## Tfdp2, Transcription factor Dp-2 in Mus musculus

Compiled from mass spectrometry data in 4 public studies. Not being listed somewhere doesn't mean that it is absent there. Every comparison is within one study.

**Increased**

  GATA-2 -77 enhancer mutant vs wild type, in FACS-sorted blood progenitor cells from mice: quantified only in -77 mutant (n=3)

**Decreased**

  LPS and IL-4 (24 h) vs naive, in CD19+ B cells sorted from lymph nodes of adult C57BL/6 mice: quantified only in naive (n=3)
  anti-CD40 (40 h) vs naive, in B cells purified from lymph nodes of adult C57BL/6 mice: 5.4× (n=3)
  anti-CD40 + IL-4 (40 h) vs naive, in B cells purified from lymph nodes of adult C57BL/6 mice: quantified only in naive (n=3)
  anti-IgM (40 h) vs naive, in B cells purified from lymph nodes of adult C57BL/6 mice: quantified only in naive (n=3)
  anti-IgM + anti-CD40 (40 h) vs naive, in B cells purified from lymph nodes of adult C57BL/6 mice: quantified only in naive (n=3); this study has 2 more such comparisons
  4 weeks vs 1 week of age, in spleen of C57BL/6J mice: 1.7× (n=10)

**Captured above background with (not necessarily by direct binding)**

  E2f4 antibody pull-down vs control IgG pull-down, in Trim33 wild-type cells, in anti-E2f4 and control IgG immunoprecipitates from mouse p19/Nras cells: quantified only in WT E2f4 IP (n=3)